LOC123078832 (Glycine cleavage system P protein) in Triticum aestivum

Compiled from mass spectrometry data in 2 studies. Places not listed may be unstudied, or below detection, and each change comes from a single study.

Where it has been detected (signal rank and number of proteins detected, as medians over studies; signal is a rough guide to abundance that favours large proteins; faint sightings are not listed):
  leaf  #940 of 4100 (1 study)
  root  #3800 of 6100 (1 study)

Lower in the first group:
  leaves of hydroponically grown wheat seedlings (cultivar Leningradskaya 6) | drought (20% PEG-6000, 8 days) vs control | 1.6-fold (n=3)